## dTTP

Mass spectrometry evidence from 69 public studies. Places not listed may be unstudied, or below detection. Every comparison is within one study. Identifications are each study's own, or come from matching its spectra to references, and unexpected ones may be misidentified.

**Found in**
- infected red blood cells (Plasmodium falciparum with Homo sapiens): 12 studies
- K562 cells (Homo sapiens): 6 studies
- liver (Mus musculus): 3 studies
- kidney (Mus musculus): 3 studies
- larva (Danio rerio): 2 studies
- MDA-MB-231 cells (Homo sapiens): 2 studies
- cerebrospinal fluid (Mus musculus): 2 studies
- cultured cells (Escherichia coli): 1 study
- MCF-7 cells (Homo sapiens): 1 study
- fibroblasts (Homo sapiens): 1 study
- HT-1080 cells (Homo sapiens): 1 study
- HK-2 cells (Homo sapiens): 1 study
- 786-O cells (Homo sapiens): 1 study
- 786-M1A cells (Homo sapiens): 1 study
- 786-M2A cells (Homo sapiens): 1 study
- HOG cells (Homo sapiens): 1 study
- U2OS cells (Homo sapiens): 1 study
- UOK262 cells (Homo sapiens): 1 study
- ICC21 cells (Homo sapiens): 1 study
- prostate tumor xenograft (Homo sapiens with Mus musculus): 1 study
- xenograft tumor (Homo sapiens with Mus musculus): 1 study
- glioblastoma cells (Homo sapiens): 1 study
- skin-derived cells (Homo sapiens): 1 study
- lymphoblastoid cells (Homo sapiens): 1 study
- iPSC-derived cardiomyocytes (Homo sapiens): 1 study
- MIA PaCa-2 cells (Homo sapiens): 1 study
- CAR-T cells (Homo sapiens): 1 study
- SEM cells (Homo sapiens): 1 study
- IMR-90 cells (Homo sapiens): 1 study
- A-498 cells (Homo sapiens): 1 study
- UMRC-2 cells (Homo sapiens): 1 study
- UMRC-6 cells (Homo sapiens): 1 study
- pancreas (Homo sapiens): 1 study
- HEK293 cells (Homo sapiens): 1 study
- PC-3 cells (Homo sapiens): 1 study
- kidney cortex (Mus musculus): 1 study
- intestinal organoids (Mus musculus): 1 study
- CD4+ T cells (Mus musculus): 1 study
- stress erythroid progenitors (Mus musculus): 1 study
- hematopoietic stem and progenitor cells (Mus musculus): 1 study
- kidney epithelial cells (Mus musculus): 1 study
- macrophages (Mus musculus): 1 study
- fetal heart (Mus musculus): 1 study
- fetal liver (Mus musculus): 1 study
- placenta (Mus musculus): 1 study
- MEL cells (Mus musculus): 1 study
- cecum (Mus musculus): 1 study
- thymus (Mus musculus): 1 study
- Pfa1 cells (Mus musculus): 1 study
- extensor digitorum longus muscle (Mus musculus): 1 study
- soleus muscle (Mus musculus): 1 study
- 3T3-L1 cells (Mus musculus): 1 study
- astrocytes (Mus musculus): 1 study
- small cell lung cancer cells (Mus musculus): 1 study
- infected red blood cells (Plasmodium falciparum): 1 study
- cultured cells (Porphyromonas gingivalis): 1 study
- gastrocnemius muscle (Rattus norvegicus): 1 study
- heart (Rattus norvegicus): 1 study
- liver (Rattus norvegicus): 1 study
- white adipose tissue (Rattus norvegicus): 1 study
- cultured cells (Saccharomyces cerevisiae): 1 study
- cultured cells (Trypanosoma brucei brucei): 1 study

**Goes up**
- IL-4 (20 ng/ml, 16 h) vs untreated, in wild-type — bone marrow-derived macrophages from C57BL/6J mice — quantified only in WT IL-4 (n=4)
- ampicillin vs vehicle, both with mock gavage — cecum tissue of 8-week-old female C57BL/6J mice — 2.6-fold (n=5)
- histone H3 H113N mutant vs wild type — Saccharomyces cerevisiae cells grown in synthetic complete medium — 1.8-fold (n=5)
- GSH1 deletion vs wild type — Saccharomyces cerevisiae cells grown in synthetic complete medium — 2.1-fold (n=5)
- indolmycin vs untreated, 88 h after drug administration (second cycle, 44 hpi) — P. falciparum 3D7-infected human erythrocyte cultures — 2.2-fold (n=3)
- tadalafil analogue compound 19 (10x IC50, 2.5 h) vs DMSO — magnet-purified Plasmodium falciparum 3D7-infected human red blood cells — 2.6-fold (n=3, technical repeats)
- 24-month-old vs 3-month-old — liver of male C57BL/6NCrl mice — 2.3-fold (n=7)

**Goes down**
- Fbxo7 LacZ/LacZ mutant vs wild type, both activated for 48 h — CD4+ T cells isolated from spleens of Fbxo7 LacZ mice and activated in culture with anti-CD3 and anti-CD28 — 1.7-fold (n=6)
- codY mutant vs wild type, 6 h — Staphylococcus aureus UAMS-1 cells grown in TSB with 14 mM glucose — 4.3-fold (n=3)
- curcumin vs untreated, 24 h anaerobic growth in TSB — Porphyromonas gingivalis ATCC 33277 cells grown in TSB — 1.6-fold (n=3)
- 24-month-old vs 3-month-old — heart of male C57BL/6NCrl mice — 2.5-fold (n=7)
- BAY 2402234 vs DMSO, in empty-vector cells — human HOG oligodendroglioma cells expressing empty vector — 11-fold (n=8)
- BAY 2402234 vs DMSO, in IDH1 R132H cells — human HOG oligodendroglioma cells expressing IDH1 R132H — 10-fold (n=8)
- ML162 (10 µM, 2 h) vs DMSO — human HT1080 cells — 2.3-fold (n=3)
- RSL3 (10 µM, 2 h) vs DMSO — human HT1080 cells — 1.9-fold (n=3)
- infigratinib plus afatinib (24 h) vs DMSO — patient-derived ICC21 intrahepatic cholangiocarcinoma cells — 9.3-fold (n=3)
- indolmycin vs untreated, 68 h after drug administration (second cycle, 24 hpi) — P. falciparum 3D7-infected human erythrocyte cultures — 1.6-fold (n=3)
- atovaquone (10x IC50, 2.5 h) vs untreated — MACS-purified trophozoite-stage Plasmodium falciparum 3D7-infected human red blood cells — 3.5-fold (n=3)
- atovaquone (10x IC50, 2.5 h) vs no drug — magnetically purified Plasmodium falciparum 3D7-infected red blood cells — 2.1-fold (n=3)
- atovaquone (10x IC50, 2.5 h) vs no drug — MACS-purified trophozoite-stage Plasmodium falciparum 3D7 infected red blood cells — 1.9-fold (n=3)
- atovaquone vs DMSO control — MACS-purified Plasmodium falciparum 3D7 infected human red blood cells at about 24 h post-invasion — 1.7-fold (n=9)
- 10 mM fructose (24 h) vs control — mouse intestinal organoids cultured in IntestiCult medium — 1.7-fold (n=3)
- Fh1 knockout vs Fh1 floxed, both with Cas9 only — Fh1 floxed mouse kidney epithelial cells expressing Cas9 — 2.1-fold (n=3)
- Fh1 knockout vs Fh1 floxed, both with Cas9 only — Fh1 floxed mouse kidney epithelial cells expressing Cas9 — 2.8-fold (n=3)
- fluid shear stress (10 pulses) vs unsheared suspension control — human MDA-MB-231 breast cancer cells — 2.5-fold (n=4)
- ASCL1-high neuroendocrine floaters vs ASCL1-low non-neuroendocrine stickers — small cell lung cancer cells derived from Rb1/Trp53 floxed (RP) mouse tumours — 2.7-fold (n=10)
- pemigatinib (1 mg/kg, 7 days) vs vehicle — ICC13-7 intrahepatic cholangiocarcinoma xenograft tumors in mice — 2.2-fold (n=3)

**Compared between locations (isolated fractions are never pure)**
- kidney vs liver — Mus musculus — 2.6-fold higher (n=3)